Trypanosoma cruzi Tc00.1047053503521.30, Dynein light chain roadblock [Q4D299]

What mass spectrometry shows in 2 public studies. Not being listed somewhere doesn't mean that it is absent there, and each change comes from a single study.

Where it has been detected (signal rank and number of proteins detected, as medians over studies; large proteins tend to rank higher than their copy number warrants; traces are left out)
* trypomastigotes: #1500 of 3400 (1 study)
* epimastigotes: #2400 of 7500 (1 study)
* cultured cells: #1300 of 1900 (1 study)
* amastigotes: #2300 of 4700 (1 study)